Positive-ion metabolites in cecal contents of germ-free BALB/c mice on a fiber-free diet

Cecal contents were collected from germ-free BALB/c mice after 40 days on a fiber-free diet, freeze-dried and extracted for capillary electrophoresis–mass spectrometry of cationic metabolites. Germ-free mice have no gut microbes, so the cecum holds what the diet and the host supply, with no bacterial fermentation or transformation.

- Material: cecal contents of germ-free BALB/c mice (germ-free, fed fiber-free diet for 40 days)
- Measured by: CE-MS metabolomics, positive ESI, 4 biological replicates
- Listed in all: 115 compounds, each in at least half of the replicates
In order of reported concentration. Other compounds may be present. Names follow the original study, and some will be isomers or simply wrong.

- Urea
- Glutamic acid
- Proline
- Threonine
- Asparagine
- Serine
- Choline
- Glycine
- Glutamine
- Creatine
- Aspartic acid
- Lysine
- Arginine
- Alanine
- Valine
- Allantoin
- Leucine
- Isoleucine
- Uridine
- Inosine
- Tyrosine
- Taurine
- Guanosine
- Histidine
- Thymine
- 2'-Deoxyinosine
- Phenylalanine
- Cytidine
- Methionine
- Indole-3-acetaldehyde
- Urocanic acid
- Tryptophan
- Cystine
- Deoxyguanosine
- Thymidine
- Hypotaurine
- Deoxycytidine
- Creatinine
- Glycerophosphocholine
- N-Acetylglucosamine
- Betaine
- O-Succinylhomoserine
- Uracil
- Gly-Gly
- Citrulline
- Betaine aldehyde
- 5-Oxoproline
- 4-Guanidinobutanoic acid
- Carnitine
- Argininosuccinic acid
- Glucosamine
- Methionine sulfoxide
- Hypoxanthine
- N-Acetylvaline
- 1-Methylnicotinamide
- N-Acetylglucosylamine
- 6-Aminohexanoic acid
- CAR 2:0
- 5-Aminopentanoic acid
- Nicotinamide
- Indole-3-ethanol
- Xanthosine
- Gly-Leu
- Cysteine-glutathione disulfide
- N-Acetylhistidine
- Ophthalmic acid
- Guanidinosuccinic acid
- N1-Acetylspermidine
- GABA
- Mannosamine
- Indole-3-acetic acid
- 1-Methyladenosine
- N6,N6,N6-Trimethyllysine
- Dihydrobiopterin
- S-Adenosylmethionine
- Trimethylamine
- 7-Methylguanine
- 5'-Methylthioadenosine
- ADMA
- Glu-Glu
- beta-Alanine
- Homoserine
- 2-Aminoadipic acid
- Saccharopine
- Trimethylamine N-oxide
- 5-Methyl-2'-deoxycytidine
- Phosphorylcholine
- Imidazoleacetic acid
- Guanidoacetic acid
- Dimethylglycine
- N-Acetylornithine
- Lysinamide
- Serotonin
- Sarcosine
- 5-Hydroxylysine
- Putrescine
- Adenosine
- N6-Acetyllysine
- N8-Acetylspermidine
- 3-Methylhistidine
- 5-Aminolevulinic acid
- SDMA
- N-Acetylputrescine
- Thiamine
- Guanine
- Glutathione disulfide
- Carnosine
- 2-Guanidinobenzimidazole
- Histamine
- S-Adenosylhomocysteine
- N1,N8-Diacetylspermidine
- Spermine
- Acetylcholine
- N1,N12-Diacetylspermine
- 1-Methylhistamine

Urea leads, followed by a broad set of free amino acids such as glutamate, proline, threonine, asparagine and serine, and by nucleosides including uridine, inosine and guanosine.